Neurofilament light polypeptide-like (nefla) in Danio rerio [A0A8M9PUK6]

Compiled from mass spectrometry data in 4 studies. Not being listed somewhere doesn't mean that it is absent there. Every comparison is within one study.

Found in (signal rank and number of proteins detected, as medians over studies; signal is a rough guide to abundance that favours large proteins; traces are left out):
• medulla oblongata — no. 38 of 580 (1 study)
• tectum and habenula — no. 110 of 720 (1 study)
• larval trunk — no. 2800 of 5700 (1 study)
• larva — no. 3100 of 6000 (1 study)

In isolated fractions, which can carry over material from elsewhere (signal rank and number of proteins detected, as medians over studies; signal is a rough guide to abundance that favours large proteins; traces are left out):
• brain, myelin — no. 41 of 480 (1 study)